== Proteins in serum-free conditioned medium from human primary pancreatic epithelial cells and PANC-1 pancreatic cancer cells ==

Primary human pancreatic epithelial cells and the PANC-1 pancreatic cancer cell line were each washed and cultured for 48 hours in serum-free high-glucose DMEM. The collected medium was cleared by centrifugation and its proteins were digested and measured by label-free mass spectrometry. Media from both cell types are combined here into a single profile of what these pancreatic cells release. The study used such media to ask whether factors secreted by pancreatic cancer cells alter energy metabolism in cultured human muscle cells.

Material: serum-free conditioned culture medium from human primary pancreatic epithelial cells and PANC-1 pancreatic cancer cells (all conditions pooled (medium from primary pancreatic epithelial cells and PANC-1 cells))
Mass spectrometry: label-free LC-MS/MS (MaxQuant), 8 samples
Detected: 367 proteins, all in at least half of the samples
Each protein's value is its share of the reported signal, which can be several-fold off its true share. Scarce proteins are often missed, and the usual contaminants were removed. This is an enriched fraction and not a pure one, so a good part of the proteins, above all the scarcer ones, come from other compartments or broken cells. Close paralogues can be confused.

ACTG1: 8.8%, usual location: cytoplasm and cytoskeleton; ENO1: 6.1%, usual location: cytoplasm and cell membrane; PPIA: 4.5%, usual location: cytoplasm and secreted; PKM: 2.7%, usual location: cytoplasm and nucleus; TPI1: 2.4%, usual location: cytoplasm; MIF: 2.1%, usual location: secreted and cytoplasm; LDHB: 1.7%, usual location: cytoplasm and mitochondrion; HSP90AB1: 1.7%, usual location: cytoplasm and melanosome; EEF2: 1.7%, usual location: cytoplasm and nucleus; PRDX1: 1.6%, usual location: cytoplasm and melanosome; GAPDH: 1.6%, usual location: cytoplasm and cytosol; LGALS1: 1.6%, usual location: secreted and extracellular space; ALDOA: 1.6%, usual location: cytoplasm and myofibril; YWHAZ: 1.6%, usual location: cytoplasm and melanosome; EZR: 1.5%, usual location: apical cell membrane and cell projection; PSAP: 1.5%, usual location: lysosome and secreted; PGK1: 1.4%, usual location: cytoplasm and cytosol; B2M: 1.4%, usual location: secreted and cell surface; COMP: 1.3%, usual location: secreted and extracellular space.
HSPA8: 1.3%, usual location: cytoplasm and melanosome; PGAM1: 1.2%; GSN: 1.1%, usual location: cytoplasm and cytoskeleton; PFN1: 1.1%, usual location: cytoplasm and cytoskeleton; CFL1: 1.1%, usual location: nucleus and cytoplasm; EFEMP1: 1.1%, usual location: secreted and extracellular space; SOD1: 1%, usual location: cytoplasm and nucleus; GRN: 0.9%, usual location: secreted and lysosome; LGALS3BP: 0.89%, usual location: secreted and extracellular space; TKT: 0.89%; HMGA1: 0.82%, usual location: nucleus and chromosome; LDHA: 0.82%, usual location: cytoplasm; MT2A/MT1M: 0.8%; YWHAG: 0.76%, usual location: cytoplasm and cytosol; TPM4: 0.75%, usual location: cytoplasm and cytoskeleton; HINT1: 0.69%, usual location: cytoplasm and nucleus; IGFBP2: 0.66%, usual location: secreted; VGF: 0.65%, usual location: secreted and cytoplasmic vesicle; SYNCRIP: 0.58%, usual location: cytoplasm and microsome.
LMNA: 0.58%, usual location: nucleus and nucleoplasm; TUBB: 0.58%, usual location: cytoplasm and cytoskeleton; CD44: 0.57%, usual location: cell membrane and cell projection; TAGLN2: 0.57%; CLU: 0.57%, usual location: secreted and cytoplasm; HSP90AA1: 0.55%, usual location: nucleus and cytoplasm; AHNAK: 0.55%, usual location: nucleus; APP: 0.53%, usual location: cell membrane and membrane; VIM: 0.49%, usual location: cytoplasm and cytoskeleton; VCP: 0.46%, usual location: cytoplasm and cytosol; NME2: 0.44%, usual location: cytoplasm and cell projection; CST3: 0.44%, usual location: secreted; KRT19: 0.43%; EEF1D: 0.42%, usual location: nucleus; FLNA: 0.42%, usual location: cytoplasm and cell cortex; NCL: 0.41%, usual location: nucleus and nucleolus; FABP5: 0.4%, usual location: cytoplasm and nucleus; TUBA1A/TUBA3D/TUBA3C/…: 0.39%, usual location: cytoplasm and cytoskeleton; TIMP1: 0.37%, usual location: secreted.
EEF1A1P5/EEF1A1/EEF1A2: 0.36%, usual location: cytoplasm; PDIA3: 0.35%, usual location: endoplasmic reticulum and melanosome; TLN1: 0.32%, usual location: cell projection and ruffle membrane; COL1A1: 0.32%, usual location: secreted and extracellular space; CKB: 0.32%, usual location: cytoplasm and cytosol; TIMP2: 0.31%, usual location: secreted; HSPA1B/HSPA1A: 0.31%, usual location: cytoplasm and cytoskeleton; CCN1: 0.29%, usual location: secreted; YWHAH: 0.29%; HNRNPA2B1: 0.28%, usual location: nucleus and nucleoplasm; MDH1: 0.27%, usual location: cytoplasm and cytosol; SFN: 0.27%, usual location: cytoplasm and nucleus; COL3A1: 0.27%, usual location: secreted and extracellular space; ACTN4: 0.26%, usual location: nucleus and cytoplasm; CLSTN1: 0.25%, usual location: postsynaptic cell membrane and endoplasmic reticulum; EEF1G: 0.25%; PAICS: 0.23%; CAPZA1: 0.22%, usual location: cytoplasm and cytoskeleton; STMN1: 0.22%, usual location: cytoplasm and cytoskeleton.
MYH9: 0.21%, usual location: cytoplasm and cytoskeleton; PLEC: 0.21%, usual location: cytoplasm and cytoskeleton; TBCA: 0.21%, usual location: cytoplasm and cytoskeleton; LSR: 0.2%, usual location: cell membrane and cell junction; AGRN: 0.2%, usual location: secreted and extracellular space; COL6A1: 0.2%, usual location: secreted and extracellular space; APEX1: 0.2%, usual location: nucleus and nucleolus; KRT8: 0.2%, usual location: cytoplasm and nucleus; GDI2: 0.19%, usual location: cytoplasm and membrane; NUCB1: 0.19%, usual location: Golgi and cytoplasm; H2BC13/H2BC14/H2BC15/…: 0.19%, usual location: nucleus and chromosome; FAM3C: 0.19%, usual location: secreted and cytoplasmic vesicle; HNRNPA1: 0.18%, usual location: nucleus and cytoplasm; HSPA5: 0.18%, usual location: endoplasmic reticulum and melanosome; RPL12: 0.18%, usual location: cytoplasm; COL1A2: 0.18%, usual location: secreted and extracellular space; HSPG2: 0.18%, usual location: secreted and extracellular space; PRDX2: 0.18%, usual location: cytoplasm; QSOX1: 0.18%, usual location: Golgi and secreted.
TUBA4A: 0.18%, usual location: cytoplasm and cytoskeleton; CPOX: 0.18%, usual location: mitochondrion; IGFBP6: 0.17%, usual location: secreted; NPM1: 0.17%, usual location: nucleus and nucleolus; AXL: 0.17%, usual location: cell membrane; FN1: 0.17%, usual location: secreted and extracellular space; HSPE1: 0.16%, usual location: mitochondrion; CACYBP: 0.16%, usual location: nucleus and cytoplasm; HMGB1: 0.16%, usual location: nucleus and chromosome; STIP1: 0.16%, usual location: cytoplasm and nucleus; UBA1: 0.16%, usual location: cytoplasm and mitochondrion; ERH: 0.16%, usual location: nucleus; EIF5B: 0.16%, usual location: cytoplasm; H2AC14/H2AC12/H2AJ/…: 0.16%, usual location: nucleus and chromosome; P3H1: 0.16%, usual location: endoplasmic reticulum and secreted; CLIC1: 0.16%, usual location: nucleus and cytoplasm; KPNB1: 0.16%, usual location: cytoplasm and nucleus; PRDX6: 0.15%, usual location: cytoplasm and lysosome; PSMA1: 0.15%, usual location: cytoplasm and nucleus.
P4HB: 0.15%, usual location: endoplasmic reticulum and melanosome; UGP2: 0.15%, usual location: cytoplasm; H4C1: 0.15%, usual location: nucleus and chromosome; ANP32A: 0.15%, usual location: nucleus and cytoplasm; GSTP1: 0.14%, usual location: cytoplasm and mitochondrion; GPI: 0.14%, usual location: cytoplasm and secreted; PPP1R14B: 0.14%, usual location: cytoplasm; PCNA: 0.14%, usual location: nucleus; XRCC6: 0.13%, usual location: nucleus and chromosome; RAN: 0.13%, usual location: nucleus and cytoplasm; PCSK9: 0.13%, usual location: cytoplasm and secreted; PSMA2: 0.13%, usual location: cytoplasm and nucleus; IGF2: 0.13%, usual location: secreted; FASN: 0.13%, usual location: cytoplasm and melanosome; RPSA: 0.13%, usual location: cell membrane and cytoplasm; PARP1: 0.13%, usual location: chromosome and nucleus; PTMA: 0.13%, usual location: nucleus; PA2G4: 0.12%, usual location: cytoplasm and nucleus; VCL: 0.12%, usual location: cell membrane and cell junction.
YWHAQ: 0.12%, usual location: cytoplasm; AK2: 0.12%, usual location: mitochondrion; SPARC: 0.12%, usual location: secreted and extracellular space; SH3BGRL3: 0.11%, usual location: cytoplasm and cytosol; DAG1: 0.11%, usual location: secreted and extracellular space; HSP90AB2P: 0.11%, usual location: cytoplasm; KLK6: 0.11%, usual location: secreted and nucleus; CST6: 0.11%, usual location: secreted; PARK7: 0.11%, usual location: cell membrane and cytoplasm; TXN: 0.11%, usual location: nucleus and cytoplasm; MDH2: 0.1%, usual location: mitochondrion; KITLG: 0.1%, usual location: cell membrane and cytoplasm; PSMB3: 0.1%, usual location: cytoplasm and nucleus; PABPC1/PABPC3: 0.1%, usual location: cytoplasm and stress granule; YWHAE: 0.099%, usual location: nucleus and cytoplasm; GANAB: 0.099%, usual location: endoplasmic reticulum and Golgi; MSN: 0.099%, usual location: cell membrane and cytoplasm; ARHGDIA: 0.098%, usual location: cytoplasm; CAND1: 0.098%, usual location: cytoplasm and nucleus.
MAN1A1: 0.098%, usual location: Golgi; DDX39A/DDX39B: 0.097%, usual location: nucleus and cytoplasm; EFHD2: 0.097%, usual location: membrane raft; HNRNPD: 0.096%, usual location: nucleus and cytoplasm; FKBP1A: 0.095%, usual location: cytoplasm and cytosol; CDV3: 0.095%, usual location: cytoplasm; LTBP4: 0.094%, usual location: secreted and extracellular space; PSMD5: 0.092%; HNRNPK: 0.092%, usual location: cytoplasm and nucleus; CLTC: 0.09%, usual location: cytoplasmic vesicle membrane and membrane; CAP1: 0.088%, usual location: cell membrane; FSCN1: 0.085%, usual location: cytoplasm and cytosol; HNRNPAB: 0.085%, usual location: nucleus and cytoplasm; HSPA4: 0.083%, usual location: cytoplasm; HSPB1: 0.08%, usual location: cytoplasm and nucleus; ACTR3/ACTR3C/ACTR3B: 0.079%, usual location: cytoplasm and cytoskeleton; CNBP: 0.079%, usual location: nucleus and cytoplasm; TPM3: 0.079%, usual location: cytoplasm and cytoskeleton; PSME2: 0.079%.
COL5A1: 0.078%, usual location: secreted and extracellular space; TMSB10: 0.078%, usual location: cytoplasm and cytoskeleton; RAP1B/RAP1BL/RAP1A: 0.078%, usual location: cell membrane and cytoplasm; AHCY: 0.077%, usual location: cytoplasm and melanosome; SET/SETSIP: 0.077%, usual location: cytoplasm and cytosol; TGFB2: 0.076%, usual location: secreted and extracellular space; LAMC1: 0.075%, usual location: secreted and extracellular space; EIF5A/EIF5A2/EIF5AL1: 0.074%, usual location: cytoplasm and nucleus; GPC1: 0.073%, usual location: cell membrane and endosome; CCT2: 0.073%, usual location: cytoplasm; PSMA7/PSMA8: 0.07%, usual location: cytoplasm and nucleus; FARSA: 0.069%, usual location: cytoplasm; FMOD: 0.067%, usual location: secreted and extracellular space; THBS4: 0.067%, usual location: endoplasmic reticulum and sarcoplasmic reticulum; PSMA6: 0.066%, usual location: cytoplasm and nucleus; PRDX5: 0.065%, usual location: mitochondrion and cytoplasm; PAM: 0.065%, usual location: cytoplasmic vesicle and secretory vesicle membrane; EIF3C/EIF3CL: 0.063%, usual location: cytoplasm; VCAN: 0.061%, usual location: secreted and extracellular space.
LMNB1: 0.061%, usual location: nucleus; EIF6: 0.06%, usual location: cytoplasm and nucleus; NPEPPS: 0.059%, usual location: cytoplasm and cytosol; NME1: 0.059%, usual location: cytoplasm and nucleus; PLAT: 0.059%, usual location: secreted and extracellular space; CBX3: 0.059%, usual location: nucleus; RPS12: 0.057%, usual location: cytoplasm and nucleus; TPD52L2: 0.057%; FLNB: 0.056%, usual location: cytoplasm and cell cortex; COL2A1: 0.056%, usual location: secreted and extracellular space; PCBP1: 0.055%, usual location: nucleus and cytoplasm; EIF4A1/EIF4A2: 0.054%, usual location: cytoplasm and perinuclear region; KRT18: 0.054%, usual location: nucleus and cytoplasm; CAPZB: 0.054%, usual location: cytoplasm and cytoskeleton; COL18A1: 0.054%, usual location: secreted and extracellular space; PDIA6: 0.054%, usual location: endoplasmic reticulum and cell membrane; MYL6: 0.054%; FSTL3: 0.053%, usual location: secreted and nucleus; CPE: 0.052%, usual location: cytoplasmic vesicle and secretory vesicle.
SFPQ: 0.051%, usual location: nucleus and cytoplasm; CDC37: 0.05%, usual location: cytoplasm; RPS28: 0.05%, usual location: cytoplasm and cytosol; SDF4: 0.05%, usual location: Golgi and cytoplasm; PSMA5: 0.049%, usual location: cytoplasm and nucleus; GMFB: 0.049%; WARS1: 0.048%, usual location: cytoplasm; SERBP1: 0.047%, usual location: cytoplasm and nucleus; RPLP0/RPLP0P6: 0.047%, usual location: nucleus and cytoplasm; ILF2: 0.046%, usual location: nucleus and nucleolus; COTL1: 0.044%, usual location: cytoplasm and cytoskeleton; TXNDC5: 0.042%, usual location: endoplasmic reticulum; EPRS1: 0.042%, usual location: cytoplasm and cytosol; DAP: 0.04%; FKBP4: 0.04%, usual location: cytoplasm and cytosol; TWSG1: 0.04%, usual location: secreted; LAMA5: 0.039%, usual location: secreted and extracellular space; DBI: 0.039%, usual location: endoplasmic reticulum and Golgi; PSMA3: 0.039%, usual location: cytoplasm and nucleus.
H1-2: 0.039%, usual location: nucleus and chromosome; LTBP3: 0.038%, usual location: secreted and extracellular space; FUBP1: 0.037%, usual location: nucleus; TPP1: 0.037%, usual location: lysosome and melanosome; MTAP: 0.035%, usual location: cytoplasm and nucleus; HNRNPH1/HNRNPH2: 0.035%, usual location: nucleus and nucleoplasm; LMNB2: 0.035%, usual location: nucleus; SARS1: 0.034%, usual location: cytoplasm and nucleus; HARS1: 0.034%, usual location: cytoplasm; PLAU: 0.033%, usual location: secreted; DENR: 0.033%, usual location: cytoplasm; ERVMER34-1: 0.033%, usual location: cell membrane and secreted; PTBP1: 0.032%, usual location: nucleus; HMBS: 0.032%, usual location: cytoplasm and cytosol; PTMS: 0.032%; PSME1: 0.032%; H3C15/H3-4/H3-3A/…: 0.032%, usual location: nucleus and chromosome; GLG1: 0.032%, usual location: Golgi and cytoplasm; TARS1: 0.031%, usual location: cytoplasm.
TXNDC17: 0.031%, usual location: cytoplasm; HSPD1: 0.031%, usual location: mitochondrion; PPIB: 0.03%, usual location: virion and endoplasmic reticulum; TMPO: 0.03%, usual location: nucleus and cytoplasm; G6PD: 0.03%, usual location: cytoplasm and cytosol; ITGBL1: 0.03%, usual location: secreted; RBBP4/RBBP7: 0.03%, usual location: nucleus and chromosome; RPL5: 0.03%, usual location: cytoplasm and nucleus; DKK1: 0.029%, usual location: secreted; TFPI: 0.029%, usual location: secreted and microsome membrane; LAMB1: 0.028%, usual location: secreted and extracellular space; GLO1: 0.028%; STC2: 0.027%, usual location: secreted; YBX1: 0.027%, usual location: cytoplasm and nucleus; PNP: 0.027%, usual location: cytoplasm; RPS20: 0.027%, usual location: cytoplasm; XRCC5: 0.027%, usual location: nucleus and nucleolus; AREG: 0.027%, usual location: membrane; PGD: 0.026%, usual location: cytoplasm.
SLC3A2: 0.026%, usual location: apical cell membrane and cell membrane; CLEC11A: 0.026%, usual location: cytoplasm and secreted; CCT8: 0.026%, usual location: cytoplasm and cytoskeleton; CD9: 0.026%, usual location: cell membrane and membrane; NAP1L1: 0.026%, usual location: nucleus and melanosome; APEH: 0.025%, usual location: cytoplasm; CTSB: 0.025%, usual location: lysosome and melanosome; ALDOC: 0.025%; AKR1A1: 0.024%, usual location: cytoplasm and cytosol; OLA1: 0.024%, usual location: cytoplasm and nucleus; TUBB4B/TUBB4A/TUBB2B/…: 0.024%, usual location: cytoplasm and cytoskeleton; LAP3: 0.024%, usual location: cytoplasm; RBMX/RBMXL1: 0.024%, usual location: nucleus; ILF3: 0.024%, usual location: nucleus and nucleolus; HSP90B1: 0.023%, usual location: endoplasmic reticulum and sarcoplasmic reticulum lumen; ARPC4: 0.023%, usual location: cytoplasm and cytoskeleton; RNASET2: 0.022%, usual location: secreted and lysosome; ST13P4/ST13/ST13P5: 0.022%, usual location: cytoplasm; IGF2R: 0.022%, usual location: Golgi and endosome membrane.
PSMB2: 0.021%, usual location: cytoplasm and nucleus; DSG2: 0.021%, usual location: cell membrane and cell junction; OGN: 0.02%, usual location: secreted and extracellular space; SF1: 0.02%, usual location: nucleus; PSMB5: 0.02%, usual location: cytoplasm and nucleus; CILP2: 0.019%, usual location: secreted and extracellular space; PPA1: 0.019%, usual location: cytoplasm; PYGL: 0.019%, usual location: cytoplasm and cytosol; SNRPN/SNRPB: 0.018%, usual location: nucleus; NQO1: 0.018%, usual location: cytoplasm and cytosol; HMGB2: 0.018%, usual location: nucleus and chromosome; TINAGL1: 0.017%, usual location: secreted; EIF2S3: 0.017%, usual location: cytoplasm and cytosol; SNRPD2: 0.017%, usual location: cytoplasm and cytosol; FGF19: 0.017%, usual location: secreted; RCC2: 0.017%, usual location: nucleus and nucleolus; FARSB: 0.016%, usual location: cytoplasm; RNASE4: 0.016%, usual location: secreted; LRP1: 0.016%, usual location: cell membrane and membrane.
CCT7: 0.016%, usual location: cytoplasm; NAP1L4: 0.016%, usual location: nucleus and cytoplasm; HMGA2: 0.016%, usual location: nucleus; PEBP1: 0.016%, usual location: cytoplasm; EIF3I: 0.016%, usual location: cytoplasm; EIF3B: 0.015%, usual location: cytoplasm and stress granule; RPL6: 0.015%, usual location: cytoplasm and cytosol; RPS16: 0.015%, usual location: cytoplasm and nucleus; RCN3: 0.015%, usual location: endoplasmic reticulum; RPS3: 0.015%, usual location: cytoplasm and nucleus; PSMB6: 0.015%, usual location: cytoplasm and nucleus; TXNRD1: 0.015%, usual location: cytoplasm and nucleus; RPS10/RPS10P5: 0.014%, usual location: cytoplasm and nucleus; ADAMTS13: 0.014%, usual location: secreted; ACTR2: 0.014%, usual location: cytoplasm and cytoskeleton; DNASE2: 0.014%, usual location: lysosome; ATIC: 0.014%, usual location: cytoplasm and cytosol; SEPTIN2: 0.013%, usual location: cytoplasm and cytoskeleton; LMAN2: 0.013%, usual location: endoplasmic reticulum and Golgi.
SGTA: 0.013%, usual location: cytoplasm and nucleus; HNRNPDL: 0.013%, usual location: nucleus and cytoplasm; TGFBI: 0.012%, usual location: secreted and extracellular space; BZW2: 0.012%, usual location: cytoplasm; RPL18: 0.012%, usual location: cytoplasm and cytosol; KHSRP: 0.012%, usual location: nucleus and cytoplasm; IDH1: 0.012%, usual location: cytoplasm and cytosol; MTHFD1: 0.011%, usual location: cytoplasm; RPS18: 0.01%, usual location: cytoplasm; SND1: 0.01%, usual location: cytoplasm and nucleus; EGFR: 0.01%, usual location: cell membrane and endoplasmic reticulum; DDX42: 0.01%, usual location: cytoplasm and nucleus; RPL4: 0.01%, usual location: cytoplasm; DUT: 0.0098%, usual location: nucleus and mitochondrion; CMPK1: 0.0097%, usual location: nucleus and cytoplasm; ADAM9: 0.0097%, usual location: cell membrane and secreted; GSS: 0.0096%; ASNS: 0.0095%; EIF2S1: 0.0095%, usual location: cytoplasm and stress granule.
PROS1: 0.0094%, usual location: secreted; CALU: 0.0094%, usual location: endoplasmic reticulum and Golgi; RPS8: 0.0092%, usual location: cytoplasm and membrane; YWHAB: 0.0089%, usual location: cytoplasm and melanosome; GDI1: 0.0089%, usual location: cytoplasm and Golgi; SF3A3: 0.0089%, usual location: nucleus; PCMT1: 0.0088%, usual location: cytoplasm and cytosol; G3BP1: 0.0085%, usual location: cytoplasm and cytosol; CFH: 0.0077%, usual location: secreted; RPL8: 0.0075%, usual location: cytoplasm; HNRNPU: 0.0072%, usual location: nucleus and chromosome; AKAP12: 0.0071%, usual location: cytoplasm and cell cortex; S100A4: 0.0068%, usual location: secreted and nucleus; ATP5F1A: 0.0067%, usual location: mitochondrion and cell membrane; PGM1: 0.0061%, usual location: cytoplasm; ACTN1: 0.0057%, usual location: cytoplasm and cytoskeleton; ESD: 0.0047%, usual location: cytoplasm and cytoplasmic vesicle; ITM2B: 0.0047%, usual location: Golgi and cell membrane; PPM1G: 0.0046%, usual location: cytoplasm and membrane.
CALR: 0.0043%, usual location: endoplasmic reticulum and cytoplasm; VARS1: 0.0042%; CCT5: 0.0035%, usual location: cytoplasm and cytoskeleton; STRAP: 0.0033%, usual location: cytoplasm and nucleus; HMGN2/HMGN3: 0.0025%, usual location: nucleus and cytoplasm; RPL22: 0.0011%, usual location: cytoplasm.

Glycolytic enzymes (enolase, pyruvate kinase, triosephosphate isomerase, GAPDH, aldolase, phosphoglycerate kinase) and cytoskeletal proteins such as actin, profilin and cofilin rank near the top. These abundant intracellular proteins commonly appear in conditioned media through cell turnover, leakage or vesicle release, so they are not necessarily actively secreted. Classically secreted or extracellular proteins are also prominent, including cartilage oligomeric matrix protein, EFEMP1, progranulin, IGFBP2, clusterin, beta-2-microglobulin and the cytokine MIF. Values are each protein's share of the total measured intensity in the pooled profile, not absolute amounts.